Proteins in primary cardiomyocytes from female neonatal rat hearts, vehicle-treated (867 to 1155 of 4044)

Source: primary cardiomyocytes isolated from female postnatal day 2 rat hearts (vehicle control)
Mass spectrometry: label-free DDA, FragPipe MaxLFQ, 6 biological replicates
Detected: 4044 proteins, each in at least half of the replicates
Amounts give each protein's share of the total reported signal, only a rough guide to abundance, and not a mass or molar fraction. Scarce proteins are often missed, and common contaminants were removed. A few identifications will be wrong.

rank,gene,share (ppm),detected in
867,Dctn1,190,6/6
868,Nenf,190,6/6
869,Parva,190,6/6
870,Nans,190,6/6
871,Ppp2ca,190,6/6
872,Arpc1b,190,6/6
873,U2af1,190,6/6
874,Snd1,190,6/6
875,Ftl1,190,6/6
876,Ddx3,190,6/6
877,rCG_31305,190,6/6
878,Nasp,190,6/6
879,Ppm1g,190,6/6
880,Aifm1,190,6/6
881,Bola2,190,5/6
882,Atp6v1b2,180,6/6
883,Ndufb6,180,6/6
884,Dync1h1,180,6/6
885,Eif3i,180,6/6
886,LOC316130,180,6/6
887,Ero1a,180,6/6
888,Tpr,180,6/6
889,Vars1,180,6/6
890,rCG_30980,180,6/6
891,Slc25a11,180,6/6
892,Sf3b2,180,6/6
893,Tomm5,180,5/6
894,Eif2s1,180,6/6
895,Eif1,180,5/6
896,Tjp1,180,6/6
897,Wbp2,180,6/6
898,Lap3,180,6/6
899,Ubap2,180,6/6
900,Col18a1,180,6/6
901,Fau,180,5/6
902,Fkbp10,180,6/6
903,Brp44l,180,6/6
904,Bclaf1,180,6/6
905,Hexb,180,5/6
906,Arhgap1_predicted,180,6/6
907,Pak2,180,6/6
908,Epdr1,180,6/6
909,Fubp3,180,6/6
910,Aldh7a1,180,6/6
911,Hmgn2,180,6/6
912,Hspa2,180,6/6
913,Ubxn1,180,6/6
914,Ube2k,180,5/6
915,LOC311254,170,6/6
916,Tmx1,170,6/6
917,Ass1,170,4/6
918,Arl6ip5,170,6/6
919,Col4a2,170,6/6
920,Dsp,170,6/6
921,Nme1,170,5/6
922,Glod4,170,6/6
923,Rcn3_predicted,170,6/6
924,Rtraf,170,6/6
925,Dazap1,170,6/6
926,Tbcb,170,6/6
927,Ankrd1,170,6/6
928,Cpd,170,5/6
929,Lonp1,170,6/6
930,Tmed7,170,5/6
931,Gdi1,170,6/6
932,Shroom3,170,6/6
933,Pfdn6,170,6/6
934,Cap2,170,6/6
935,Elavl1,170,6/6
936,Akap12,170,6/6
937,Cast,170,6/6
938,Pfdn5,170,6/6
939,Abracl,170,5/6
940,Adk,170,6/6
941,Rbbp4,170,6/6
942,Gaa,170,6/6
943,Rnps1,170,6/6
944,Diablo,170,6/6
945,Ciapin1,170,5/6
946,Timm10,170,5/6
947,Psmb2,170,6/6
948,Atp6v1a,170,6/6
949,Sf1,170,6/6
950,Pdcd6ip,170,6/6
951,Atp1b3,170,6/6
952,Gorasp2,170,6/6
953,Ilk,170,6/6
954,Pmm2,170,6/6
955,Ptbp1,170,5/6
956,Cpt2,170,6/6
957,Rps24,160,6/6
958,Ralb,160,6/6
959,Oat,160,6/6
960,Jph2,160,6/6
961,rCG_30836,160,6/6
962,Tpd52l2,160,6/6
963,Kars1,160,6/6
964,Hypk,160,6/6
965,Afg3l2,160,6/6
966,Sept7,160,6/6
967,Snrnp70,160,6/6
968,Hspb3,160,6/6
969,Tmed2,160,6/6
970,rCG_35306,160,6/6
971,Snrpf,160,6/6
972,Map2k1,160,5/6
973,Klc2,160,6/6
974,Fxr1,160,6/6
975,Nptn,160,6/6
976,Tsn,160,6/6
977,Ehd2,160,5/6
978,MGC109519,160,5/6
979,Clpx,160,6/6
980,Slc25a20,160,6/6
981,Apoo,160,6/6
982,Cpt1b,160,6/6
983,Pitpnb,160,5/6
984,Hook3,160,6/6
985,Slc25a13,160,6/6
986,Marcksl1,160,6/6
987,Trap1,160,6/6
988,Acads,160,6/6
989,Ppp1ca,160,5/6
990,Myl9,160,6/6
991,Slc3a2,160,6/6
992,Trim55,160,6/6
993,Ptges2,160,6/6
994,Arpp19,160,6/6
995,Cirbp,160,6/6
996,Sec31a,160,5/6
997,rCG_23905,160,6/6
998,Zbed5,160,6/6
999,Acat2,160,6/6
1000,Bcl2l13_predicted,160,6/6
1001,Itgav_predicted,160,6/6
1002,Rab1b,160,6/6
1003,Eif3s8,160,6/6
1004,Ap2b1,150,6/6
1005,Dad1,150,6/6
1006,Psmb3,150,5/6
1007,Tpp2,150,6/6
1008,rCG_30111,150,3/6
1009,Opa1,150,6/6
1010,Larp1_predicted,150,6/6
1011,Rras,150,5/6
1012,Hsd17b4,150,6/6
1013,Pdcd6,150,5/6
1014,Tor1aip1,150,6/6
1015,Stub1,150,5/6
1016,Metap2,150,6/6
1017,Mtdh,150,6/6
1018,Flot2,150,6/6
1019,Dnm1l,150,6/6
1020,Dpp7,150,5/6
1021,Cxadr,150,6/6
1022,Map4k4,150,5/6
1023,Acot2,150,5/6
1024,Gosr2,150,5/6
1025,Apool,150,6/6
1026,Gars1,150,6/6
1027,rCG_55492,150,6/6
1028,Dnaja1,150,6/6
1029,Sdf2l1,150,6/6
1030,Lin7c,150,6/6
1031,Lsm6,150,6/6
1032,Uqcc2,150,6/6
1033,Psmd1,150,5/6
1034,Ola1,150,6/6
1035,Nono,150,6/6
1036,Cavin2,150,6/6
1037,Rpl24,150,5/6
1038,Cops4,150,6/6
1039,Rdx,150,6/6
1040,Psmd9,150,6/6
1041,Sh3gl1,150,6/6
1042,Ltb4dh,150,6/6
1043,Dctn3,150,6/6
1044,Grb2,150,6/6
1045,Nebl,150,6/6
1046,Capn2,150,6/6
1047,Copb1,150,6/6
1048,Lypla2,150,6/6
1049,Gnb2,150,6/6
1050,Psmb5,150,6/6
1051,Snrpa1,150,6/6
1052,Map1b,150,6/6
1053,Lsm7,140,6/6
1054,Arpc4,140,5/6
1055,Luc7l2,140,6/6
1056,Paics,140,6/6
1057,Rtcb,140,6/6
1058,Arpc5l,140,6/6
1059,LOC619561,140,6/6
1060,rCG_36987,140,6/6
1061,Enpp3,140,6/6
1062,Ptgr2,140,6/6
1063,Npepps,140,5/6
1064,Sars1,140,6/6
1065,Cuta,140,4/6
1066,rCG_25753,140,6/6
1067,rCG_36369,140,5/6
1068,Trim54,140,5/6
1069,Fermt2,140,6/6
1070,Dek,140,6/6
1071,Abhd11,140,5/6
1072,Hip1,140,6/6
1073,Anpep,140,6/6
1074,Sec62,140,6/6
1075,Dync1li1,140,6/6
1076,Nudcd2,140,6/6
1077,Pacsin3,140,6/6
1078,rCG_64294,140,6/6
1079,Rala,140,6/6
1080,Bax,140,6/6
1081,Lypla1,140,6/6
1082,Acot13,140,6/6
1083,Agl,140,5/6
1084,Purb,140,6/6
1085,H1-1,140,5/6
1086,Nolc1,140,6/6
1087,Ubqln1,140,6/6
1088,Ppp2r2a,140,6/6
1089,Tmx3,140,5/6
1090,Slc16a1,140,6/6
1091,Lamb1_predicted,140,6/6
1092,Emc8,140,6/6
1093,Pfkm,140,6/6
1094,Hspa1b,140,6/6
1095,Dnaja2,140,6/6
1096,Enpep,140,5/6
1097,Mug1l1,140,5/6
1098,Uso1,140,6/6
1099,Psmc5,140,6/6
1100,rCG_28469,140,6/6
1101,Prrc1,140,6/6
1102,Uchl3,140,6/6
1103,rCG_23701,140,6/6
1104,Atxn2l,140,6/6
1105,Anxa3,140,6/6
1106,Acta1,140,5/6
1107,Strap,140,6/6
1108,Gclm,130,5/6
1109,Cand1,130,6/6
1110,Sf3b4,130,6/6
1111,Gja1,130,6/6
1112,Ddx17,130,6/6
1113,Qdpr,130,6/6
1114,Ppp1cb,130,5/6
1115,Mpst,130,6/6
1116,Pcyt1a,130,6/6
1117,Kns2,130,6/6
1118,Nmt1,130,6/6
1119,Art3,130,6/6
1120,Myadm,130,5/6
1121,Napa,130,6/6
1122,Emc7,130,5/6
1123,Hmox1,130,5/6
1124,Mix23,130,5/6
1125,Rab6a,130,6/6
1126,Higd1a,130,6/6
1127,Copb2,130,6/6
1128,Dysf,130,6/6
1129,LOC246120,130,6/6
1130,Pam16,130,6/6
1131,Ikbip,130,6/6
1132,Stoml2,130,6/6
1133,Timm44,130,6/6
1134,Ppm1b,130,6/6
1135,rCG_48973,130,6/6
1136,Ctsz,130,5/6
1137,Mgp,130,6/6
1138,Atp6v0d1,130,6/6
1139,Sugt1,130,6/6
1140,Mtx2,130,6/6
1141,Pspc1,130,6/6
1142,Dusp3,130,6/6
1143,Pam,130,6/6
1144,Map6,130,6/6
1145,Ptgs2,130,6/6
1146,Nfu1,130,5/6
1147,Mpc2,130,5/6
1148,Vamp2,130,6/6
1149,Serpinb6a,130,6/6
1150,Idi1,130,6/6
1151,Unc45b_predicted,130,6/6
1152,Gda,130,6/6
1153,Trappc3,130,5/6
1154,Sf3a1,130,6/6
1155,Snx2_predicted,130,6/6